Title: qcr2, Cytochrome b-c1 complex subunit 2, mitochondrial in Schizosaccharomyces pombe

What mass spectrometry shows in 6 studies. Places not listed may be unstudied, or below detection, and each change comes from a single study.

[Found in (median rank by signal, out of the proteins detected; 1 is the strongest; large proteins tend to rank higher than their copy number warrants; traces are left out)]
• cultured cells — rank 330 of 1800 (4 studies, 260 to 700)

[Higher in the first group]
• Schizosaccharomyces pombe whole-cell lysates | phosphate-free medium for 4 h vs before starvation | 1.4x
• Schizosaccharomyces pombe whole-cell lysates | phosphate-free medium for 8 h vs before starvation | 1.8x
• Schizosaccharomyces pombe whole-cell lysates | phosphate-free medium for 12 h vs before starvation | 2.2x
• Schizosaccharomyces pombe whole-cell lysates | phosphate-free medium for 24 h vs before starvation | 2.9x
• culture medium of Schizosaccharomyces pombe cells grown in defined synthetic medium for 12 h | phosphate starvation for 12 h vs phosphate-replete medium | 3.7x (n=3)